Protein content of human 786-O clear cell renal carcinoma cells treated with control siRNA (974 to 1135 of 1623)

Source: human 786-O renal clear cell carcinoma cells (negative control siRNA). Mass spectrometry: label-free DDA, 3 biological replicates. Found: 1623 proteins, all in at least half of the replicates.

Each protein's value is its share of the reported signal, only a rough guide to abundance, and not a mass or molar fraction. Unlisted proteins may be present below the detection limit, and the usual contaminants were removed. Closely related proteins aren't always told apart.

{"Rank": 974, "Symbol": "IGF2R", "Protein": "Cation-independent mannose-6-phosphate receptor", "Abundance (ppm)": 67}
{"Rank": 975, "Symbol": "MSH6", "Protein": "DNA mismatch repair protein", "Abundance (ppm)": 67}
{"Rank": 976, "Symbol": "UBQLN4", "Protein": "Ubiquilin-4", "Abundance (ppm)": 67}
{"Rank": 977, "Symbol": "TBCA", "Protein": "Tubulin-specific chaperone A", "Abundance (ppm)": 67}
{"Rank": 978, "Symbol": "TMEM33", "Protein": "Transmembrane protein 33", "Abundance (ppm)": 67}
{"Rank": 979, "Symbol": "SEC24A", "Protein": "Protein transport protein Sec24A", "Abundance (ppm)": 67}
{"Rank": 980, "Symbol": "ATP6V1E1", "Protein": "V-type proton ATPase subunit E 1", "Abundance (ppm)": 66}
{"Rank": 981, "Symbol": "CDCP1", "Protein": "CUB domain-containing protein 1", "Abundance (ppm)": 66}
{"Rank": 982, "Symbol": "PRPSAP1", "Protein": "Phosphoribosyl pyrophosphate synthase-associated protein 1", "Abundance (ppm)": 66}
{"Rank": 983, "Symbol": "DLAT", "Protein": "Acetyltransferase component of pyruvate dehydrogenase complex", "Abundance (ppm)": 66}
{"Rank": 984, "Symbol": "TK1", "Protein": "Thymidine kinase", "Abundance (ppm)": 66}
{"Rank": 985, "Symbol": "NXN", "Protein": "Nucleoredoxin", "Abundance (ppm)": 66}
{"Rank": 986, "Symbol": "AXL", "Protein": "Tyrosine-protein kinase receptor UFO", "Abundance (ppm)": 65}
{"Rank": 987, "Symbol": "P3H1", "Protein": "Prolyl 3-hydroxylase 1", "Abundance (ppm)": 65}
{"Rank": 988, "Symbol": "ARF6", "Protein": "ADP-ribosylation factor 6", "Abundance (ppm)": 65}
{"Rank": 989, "Symbol": "NDUFS1", "Protein": "NADH-ubiquinone oxidoreductase 75 kDa subunit, mitochondrial", "Abundance (ppm)": 65}
{"Rank": 990, "Symbol": "ACO2", "Protein": "Aconitate hydratase, mitochondrial", "Abundance (ppm)": 65}
{"Rank": 991, "Symbol": "DDX42", "Protein": "ATP-dependent RNA helicase DDX42", "Abundance (ppm)": 65}
{"Rank": 992, "Symbol": "SNX12", "Protein": "Sorting nexin-12", "Abundance (ppm)": 64}
{"Rank": 993, "Symbol": "RAI14", "Protein": "Ankycorbin", "Abundance (ppm)": 64}
{"Rank": 994, "Symbol": "HPCAL1", "Protein": "Hippocalcin-like protein 1", "Abundance (ppm)": 64}
{"Rank": 995, "Symbol": "SAE1", "Protein": "SUMO1 activating enzyme subunit 1", "Abundance (ppm)": 64}
{"Rank": 996, "Symbol": "ARPC5L", "Protein": "Actin-related protein 2/3 complex subunit 5-like protein", "Abundance (ppm)": 64}
{"Rank": 997, "Symbol": "PTPA", "Protein": "Serine/threonine-protein phosphatase 2A activator", "Abundance (ppm)": 63}
{"Rank": 998, "Symbol": "APMAP", "Protein": "Adipocyte plasma membrane-associated protein", "Abundance (ppm)": 63}
{"Rank": 999, "Symbol": "PPM1G", "Protein": "Protein phosphatase 1G", "Abundance (ppm)": 63}
{"Rank": 1000, "Symbol": "SEC61A1", "Protein": "Protein transport protein Sec61 subunit alpha isoform 1", "Abundance (ppm)": 63}
{"Rank": 1001, "Symbol": "CSNK2A3", "Protein": "Casein kinase II subunit alpha 3", "Abundance (ppm)": 63}
{"Rank": 1002, "Symbol": "CSNK2A1", "Protein": "Casein kinase II subunit alpha", "Abundance (ppm)": 63}
{"Rank": 1003, "Symbol": "BCAT1", "Protein": "Branched-chain-amino-acid aminotransferase, cytosolic", "Abundance (ppm)": 63}
{"Rank": 1004, "Symbol": "GORASP2", "Protein": "Golgi reassembly-stacking protein 2", "Abundance (ppm)": 63}
{"Rank": 1005, "Symbol": "ZPR1", "Protein": "ZPR1 zinc finger", "Abundance (ppm)": 63}
{"Rank": 1006, "Symbol": "COL6A3", "Protein": "Collagen alpha-3(VI) chain", "Abundance (ppm)": 62}
{"Rank": 1007, "Symbol": "KIF11", "Protein": "Kinesin-like protein KIF11", "Abundance (ppm)": 62}
{"Rank": 1008, "Symbol": "PPIC", "Protein": "Peptidyl-prolyl cis-trans isomerase C", "Abundance (ppm)": 62}
{"Rank": 1009, "Symbol": "ATP2A3", "Protein": "Sarcoplasmic/endoplasmic reticulum calcium ATPase 3", "Abundance (ppm)": 62}
{"Rank": 1010, "Symbol": "TOMM40", "Protein": "Mitochondrial import receptor subunit TOM40 homolog", "Abundance (ppm)": 61}
{"Rank": 1011, "Symbol": "SP140L", "Protein": "SP140 nuclear body protein like", "Abundance (ppm)": 61}
{"Rank": 1012, "Symbol": "FLOT1", "Protein": "Flotillin-1", "Abundance (ppm)": 61}
{"Rank": 1013, "Symbol": "PCK2", "Protein": "Phosphoenolpyruvate carboxykinase [GTP], mitochondrial", "Abundance (ppm)": 61}
{"Rank": 1014, "Symbol": "GNAS", "Protein": "Guanine nucleotide-binding protein G(s) subunit alpha isoforms short", "Abundance (ppm)": 61}
{"Rank": 1015, "Symbol": "ACSL3", "Protein": "Fatty acid CoA ligase Acsl3", "Abundance (ppm)": 61}
{"Rank": 1016, "Symbol": "NUP133", "Protein": "Nuclear pore complex protein Nup133", "Abundance (ppm)": 61}
{"Rank": 1017, "Symbol": "NUP43", "Protein": "Nucleoporin Nup43", "Abundance (ppm)": 61}
{"Rank": 1018, "Symbol": "PFKL", "Protein": "ATP-dependent 6-phosphofructokinase, liver type", "Abundance (ppm)": 60}
{"Rank": 1019, "Symbol": "TUBG1", "Protein": "Tubulin gamma chain", "Abundance (ppm)": 60}
{"Rank": 1020, "Symbol": "ENO2", "Protein": "Gamma-enolase", "Abundance (ppm)": 60}
{"Rank": 1021, "Symbol": "KPNA1", "Protein": "Importin subunit alpha-5", "Abundance (ppm)": 60}
{"Rank": 1022, "Symbol": "KPNA6", "Protein": "Importin subunit alpha-7", "Abundance (ppm)": 60}
{"Rank": 1023, "Symbol": "THBS1", "Protein": "Thrombospondin-1", "Abundance (ppm)": 60}
{"Rank": 1024, "Symbol": "MRPL39", "Protein": "Large ribosomal subunit protein mL39", "Abundance (ppm)": 60}
{"Rank": 1025, "Symbol": "SGTA", "Protein": "Small glutamine rich tetratricopeptide repeat co-chaperone alpha", "Abundance (ppm)": 59}
{"Rank": 1026, "Symbol": "HSPBP1", "Protein": "Hsp70-binding protein 1", "Abundance (ppm)": 59}
{"Rank": 1027, "Symbol": "XPO5", "Protein": "Exportin-5", "Abundance (ppm)": 59}
{"Rank": 1028, "Symbol": "AK5", "Protein": "Adenylate kinase isoenzyme 5", "Abundance (ppm)": 59}
{"Rank": 1029, "Symbol": "RSL1D1", "Protein": "Ribosomal L1 domain containing 1", "Abundance (ppm)": 59}
{"Rank": 1030, "Symbol": "SHMT1", "Protein": "Serine hydroxymethyltransferase, cytosolic", "Abundance (ppm)": 59}
{"Rank": 1031, "Symbol": "PGM3", "Protein": "Phosphoacetylglucosamine mutase", "Abundance (ppm)": 59}
{"Rank": 1032, "Symbol": "MGST3", "Protein": "Glutathione S-transferase 3, mitochondrial", "Abundance (ppm)": 58}
{"Rank": 1033, "Symbol": "NIBAN1", "Protein": "Protein Niban 1", "Abundance (ppm)": 58}
{"Rank": 1034, "Symbol": "G3BP2", "Protein": "Ras GTPase-activating protein-binding protein 2", "Abundance (ppm)": 58}
{"Rank": 1035, "Symbol": "AP1B1", "Protein": "AP-1 complex subunit beta-1", "Abundance (ppm)": 58}
{"Rank": 1036, "Symbol": "NUP214", "Protein": "Nuclear pore complex protein Nup214", "Abundance (ppm)": 57}
{"Rank": 1037, "Symbol": "DNAJA2", "Protein": "DnaJ homolog subfamily A member 2", "Abundance (ppm)": 57}
{"Rank": 1038, "Symbol": "TUBG2", "Protein": "Tubulin gamma-2 chain", "Abundance (ppm)": 57}
{"Rank": 1039, "Symbol": "GNAI3", "Protein": "Guanine nucleotide-binding protein G(i) subunit alpha-3", "Abundance (ppm)": 57}
{"Rank": 1040, "Symbol": "PIPSL", "Protein": "Putative PIP5K1A and PSMD4-like protein", "Abundance (ppm)": 56}
{"Rank": 1041, "Symbol": "RRS1", "Protein": "Ribosome biogenesis regulatory protein homolog", "Abundance (ppm)": 56}
{"Rank": 1042, "Symbol": "RPL13A", "Protein": "Large ribosomal subunit protein uL13", "Abundance (ppm)": 56}
{"Rank": 1043, "Symbol": "ACTL6A", "Protein": "Actin-like protein 6A", "Abundance (ppm)": 56}
{"Rank": 1044, "Symbol": "SFXN1", "Protein": "Sideroflexin-1", "Abundance (ppm)": 56}
{"Rank": 1045, "Symbol": "QPRT", "Protein": "Nicotinate-nucleotide pyrophosphorylase [carboxylating]", "Abundance (ppm)": 55}
{"Rank": 1046, "Symbol": "USP7", "Protein": "Ubiquitin carboxyl-terminal hydrolase 7", "Abundance (ppm)": 55}
{"Rank": 1047, "Symbol": "SRSF9", "Protein": "Serine and arginine rich splicing factor 9", "Abundance (ppm)": 55}
{"Rank": 1048, "Symbol": "DAB2", "Protein": "Disabled homolog 2", "Abundance (ppm)": 55}
{"Rank": 1049, "Symbol": "SNX3", "Protein": "Sorting nexin-3", "Abundance (ppm)": 55}
{"Rank": 1050, "Symbol": "RPL27", "Protein": "Large ribosomal subunit protein eL27", "Abundance (ppm)": 55}
{"Rank": 1051, "Symbol": "ADSL", "Protein": "Adenylosuccinate lyase", "Abundance (ppm)": 55}
{"Rank": 1052, "Symbol": "RPL26", "Protein": "Large ribosomal subunit protein uL24", "Abundance (ppm)": 55}
{"Rank": 1053, "Symbol": "RPL26L1", "Protein": "Ribosomal protein uL24-like", "Abundance (ppm)": 55}
{"Rank": 1054, "Symbol": "CSTF2", "Protein": "Cleavage stimulation factor subunit 2", "Abundance (ppm)": 55}
{"Rank": 1055, "Symbol": "HSD17B12", "Protein": "Very-long-chain 3-oxoacyl-CoA reductase", "Abundance (ppm)": 54}
{"Rank": 1056, "Symbol": "IARS2", "Protein": "Isoleucine--tRNA ligase, mitochondrial", "Abundance (ppm)": 54}
{"Rank": 1057, "Symbol": "IDE", "Protein": "Insulin degrading enzyme", "Abundance (ppm)": 54}
{"Rank": 1058, "Symbol": "RRAS", "Protein": "Ras-related protein R-Ras", "Abundance (ppm)": 54}
{"Rank": 1059, "Symbol": "MAPK1", "Protein": "Mitogen-activated protein kinase 1", "Abundance (ppm)": 53}
{"Rank": 1060, "Symbol": "BLMH", "Protein": "Bleomycin hydrolase", "Abundance (ppm)": 53}
{"Rank": 1061, "Symbol": "A0A087WZB1", "Protein": "NADH-cytochrome b5 reductase 3", "Abundance (ppm)": 53}
{"Rank": 1062, "Symbol": "RAP1GDS1", "Protein": "Rap1 GTPase-GDP dissociation stimulator 1", "Abundance (ppm)": 53}
{"Rank": 1063, "Symbol": "ACAA1", "Protein": "Acetyl-CoA acyltransferase 1", "Abundance (ppm)": 53}
{"Rank": 1064, "Symbol": "UGT1A6", "Protein": "UDP-glucuronosyltransferase 1A6", "Abundance (ppm)": 52}
{"Rank": 1065, "Symbol": "TPX2", "Protein": "Targeting protein for Xklp2", "Abundance (ppm)": 52}
{"Rank": 1066, "Symbol": "ANLN", "Protein": "Anillin", "Abundance (ppm)": 52}
{"Rank": 1067, "Symbol": "MAP2K2", "Protein": "Dual specificity mitogen-activated protein kinase kinase 2", "Abundance (ppm)": 52}
{"Rank": 1068, "Symbol": "SNX1", "Protein": "Sorting nexin-1", "Abundance (ppm)": 52}
{"Rank": 1069, "Symbol": "BZW2", "Protein": "eIF5-mimic protein 1", "Abundance (ppm)": 52}
{"Rank": 1070, "Symbol": "PAK2", "Protein": "Serine/threonine-protein kinase PAK 2", "Abundance (ppm)": 51}
{"Rank": 1071, "Symbol": "MRPL12", "Protein": "Large ribosomal subunit protein bL12m", "Abundance (ppm)": 51}
{"Rank": 1072, "Symbol": "CAB39", "Protein": "Calcium-binding protein 39", "Abundance (ppm)": 51}
{"Rank": 1073, "Symbol": "LGALS3BP", "Protein": "Galectin-3-binding protein", "Abundance (ppm)": 51}
{"Rank": 1074, "Symbol": "GSDME", "Protein": "Gasdermin-E", "Abundance (ppm)": 51}
{"Rank": 1075, "Symbol": "ATP6V1C1", "Protein": "V-type proton ATPase subunit C 1", "Abundance (ppm)": 51}
{"Rank": 1076, "Symbol": "HEXB", "Protein": "Beta-hexosaminidase subunit beta", "Abundance (ppm)": 50}
{"Rank": 1077, "Symbol": "GMFB", "Protein": "Glia maturation factor beta", "Abundance (ppm)": 50}
{"Rank": 1078, "Symbol": "KPNA4", "Protein": "Importin subunit alpha", "Abundance (ppm)": 50}
{"Rank": 1079, "Symbol": "GBE1", "Protein": "1,4-alpha-glucan-branching enzyme", "Abundance (ppm)": 50}
{"Rank": 1080, "Symbol": "TRIM25", "Protein": "Tripartite motif containing 25", "Abundance (ppm)": 50}
{"Rank": 1081, "Symbol": "DDX19A", "Protein": "ATP-dependent RNA helicase DDX19A", "Abundance (ppm)": 50}
{"Rank": 1082, "Symbol": "SNRPB2", "Protein": "U2 small nuclear ribonucleoprotein B''", "Abundance (ppm)": 50}
{"Rank": 1083, "Symbol": "SCRN1", "Protein": "Secernin-1", "Abundance (ppm)": 49}
{"Rank": 1084, "Symbol": "ENOPH1", "Protein": "Enolase-phosphatase E1", "Abundance (ppm)": 49}
{"Rank": 1085, "Symbol": "CIAPIN1", "Protein": "Anamorsin", "Abundance (ppm)": 49}
{"Rank": 1086, "Symbol": "FARSA", "Protein": "Phenylalanine--tRNA ligase alpha subunit", "Abundance (ppm)": 49}
{"Rank": 1087, "Symbol": "MYO1A", "Protein": "Unconventional myosin-Ia", "Abundance (ppm)": 49}
{"Rank": 1088, "Symbol": "MAP2K1", "Protein": "Dual specificity mitogen-activated protein kinase kinase 1", "Abundance (ppm)": 48}
{"Rank": 1089, "Symbol": "SHC1", "Protein": "SHC adaptor protein 1", "Abundance (ppm)": 48}
{"Rank": 1090, "Symbol": "CIRBP", "Protein": "Cold-inducible RNA-binding protein", "Abundance (ppm)": 48}
{"Rank": 1091, "Symbol": "ABCF1", "Protein": "ATP binding cassette subfamily F member 1", "Abundance (ppm)": 48}
{"Rank": 1092, "Symbol": "ATAD3A", "Protein": "ATPase family AAA domain-containing protein 3A", "Abundance (ppm)": 48}
{"Rank": 1093, "Symbol": "NOP56", "Protein": "Nucleolar protein 56", "Abundance (ppm)": 48}
{"Rank": 1094, "Symbol": "SMARCC1", "Protein": "SWI/SNF complex subunit SMARCC1", "Abundance (ppm)": 48}
{"Rank": 1095, "Symbol": "TNFAIP2", "Protein": "Tumor necrosis factor alpha-induced protein 2", "Abundance (ppm)": 48}
{"Rank": 1096, "Symbol": "RAB18", "Protein": "Ras-related protein Rab-18", "Abundance (ppm)": 47}
{"Rank": 1097, "Symbol": "DNAJC8", "Protein": "DnaJ homolog subfamily C member 8", "Abundance (ppm)": 47}
{"Rank": 1098, "Symbol": "FKBP1A", "Protein": "Peptidyl-prolyl cis-trans isomerase FKBP1A", "Abundance (ppm)": 47}
{"Rank": 1099, "Symbol": "HPCA", "Protein": "Neuron-specific calcium-binding protein hippocalcin", "Abundance (ppm)": 47}
{"Rank": 1100, "Symbol": "DYNC1LI1", "Protein": "Cytoplasmic dynein 1 light intermediate chain 1", "Abundance (ppm)": 47}
{"Rank": 1101, "Symbol": "FIS1", "Protein": "Mitochondrial fission 1 protein", "Abundance (ppm)": 47}
{"Rank": 1102, "Symbol": "DNPEP", "Protein": "Aspartyl aminopeptidase", "Abundance (ppm)": 47}
{"Rank": 1103, "Symbol": "NOP2", "Protein": "28S rRNA (cytosine(4447)-C(5))-methyltransferase", "Abundance (ppm)": 47}
{"Rank": 1104, "Symbol": "AIMP2", "Protein": "Aminoacyl tRNA synthase complex-interacting multifunctional protein 2", "Abundance (ppm)": 46}
{"Rank": 1105, "Symbol": "FERMT2", "Protein": "Fermitin family homolog 2", "Abundance (ppm)": 46}
{"Rank": 1106, "Symbol": "DPP3", "Protein": "Dipeptidyl peptidase 3", "Abundance (ppm)": 46}
{"Rank": 1107, "Symbol": "PDLIM5", "Protein": "PDZ and LIM domain protein 5", "Abundance (ppm)": 46}
{"Rank": 1108, "Symbol": "PTGR1", "Protein": "Prostaglandin reductase 1", "Abundance (ppm)": 46}
{"Rank": 1109, "Symbol": "GCLM", "Protein": "Glutamate--cysteine ligase regulatory subunit", "Abundance (ppm)": 46}
{"Rank": 1110, "Symbol": "ARHGAP29", "Protein": "Rho GTPase-activating protein 29", "Abundance (ppm)": 46}
{"Rank": 1111, "Symbol": "ECH1", "Protein": "Delta(3,5)-Delta(2,4)-dienoyl-CoA isomerase, mitochondrial", "Abundance (ppm)": 46}
{"Rank": 1112, "Symbol": "NRAS", "Protein": "GTPase NRas", "Abundance (ppm)": 46}
{"Rank": 1113, "Symbol": "GLB1", "Protein": "Beta-galactosidase", "Abundance (ppm)": 46}
{"Rank": 1114, "Symbol": "ISOC2", "Protein": "Isochorismatase domain-containing protein 2", "Abundance (ppm)": 46}
{"Rank": 1115, "Symbol": "ACACA", "Protein": "Acetyl-CoA carboxylase 1", "Abundance (ppm)": 45}
{"Rank": 1116, "Symbol": "NSF", "Protein": "Vesicle-fusing ATPase", "Abundance (ppm)": 45}
{"Rank": 1117, "Symbol": "METAP1", "Protein": "Methionine aminopeptidase 1", "Abundance (ppm)": 45}
{"Rank": 1118, "Symbol": "LETM1", "Protein": "Mitochondrial proton/calcium exchanger protein", "Abundance (ppm)": 45}
{"Rank": 1119, "Symbol": "CNN2", "Protein": "Calponin", "Abundance (ppm)": 45}
{"Rank": 1120, "Symbol": "ZC3HAV1", "Protein": "Zinc finger CCCH-type containing, antiviral 1", "Abundance (ppm)": 45}
{"Rank": 1121, "Symbol": "EEF1E1", "Protein": "Eukaryotic translation elongation factor 1 epsilon 1", "Abundance (ppm)": 45}
{"Rank": 1122, "Symbol": "NIT2", "Protein": "Omega-amidase NIT2", "Abundance (ppm)": 44}
{"Rank": 1123, "Symbol": "SRP72", "Protein": "Signal recognition particle subunit SRP72", "Abundance (ppm)": 44}
{"Rank": 1124, "Symbol": "ACADM", "Protein": "Medium-chain specific acyl-CoA dehydrogenase, mitochondrial", "Abundance (ppm)": 44}
{"Rank": 1125, "Symbol": "RPL17", "Protein": "Large ribosomal subunit protein uL22", "Abundance (ppm)": 44}
{"Rank": 1126, "Symbol": "EIF2B2", "Protein": "Translation initiation factor eIF2B subunit beta", "Abundance (ppm)": 44}
{"Rank": 1127, "Symbol": "NAXE", "Protein": "NAD(P)H-hydrate epimerase", "Abundance (ppm)": 44}
{"Rank": 1128, "Symbol": "MTDH", "Protein": "Protein LYRIC", "Abundance (ppm)": 44}
{"Rank": 1129, "Symbol": "COPS7A", "Protein": "COP9 signalosome subunit 7A", "Abundance (ppm)": 43}
{"Rank": 1130, "Symbol": "TNKS1BP1", "Protein": "182 kDa tankyrase-1-binding protein", "Abundance (ppm)": 43}
{"Rank": 1131, "Symbol": "ZNF207", "Protein": "Zinc finger protein 207", "Abundance (ppm)": 43}
{"Rank": 1132, "Symbol": "BAX", "Protein": "Apoptosis regulator BAX", "Abundance (ppm)": 43}
{"Rank": 1133, "Symbol": "MAT2B", "Protein": "Methionine adenosyltransferase 2 subunit beta", "Abundance (ppm)": 43}
{"Rank": 1134, "Symbol": "PFDN4", "Protein": "Prefoldin subunit 4", "Abundance (ppm)": 43}
{"Rank": 1135, "Symbol": "CRYBG1", "Protein": "Beta/gamma crystallin domain-containing protein 1", "Abundance (ppm)": 43}